phkb – Phosphorylase b kinase regulatory subunit, Danio rerio

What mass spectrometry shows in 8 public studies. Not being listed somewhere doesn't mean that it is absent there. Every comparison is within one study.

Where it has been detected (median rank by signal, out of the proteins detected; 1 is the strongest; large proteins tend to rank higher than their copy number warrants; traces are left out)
- ventricle	no. 1200 of 5000 (1 study)
- atrium	no. 1800 of 5300 (1 study)
- gastrointestinal tract	no. 1100 of 1700 (1 study)
- liver	no. 1900 of 5200 (1 study)
- larval trunk	no. 2900 of 5700 (1 study)
- larva	no. 3400 of 6000 (1 study)
- sperm	no. 3100 of 4700 (1 study)
- embryo	no. 4200 of 7700 (1 study)

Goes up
- zebrafish PAC2 embryonic cell line cultured cells; day 28 (late stationary phase) vs day 4 (early exponential phase): 1.8x (n=3)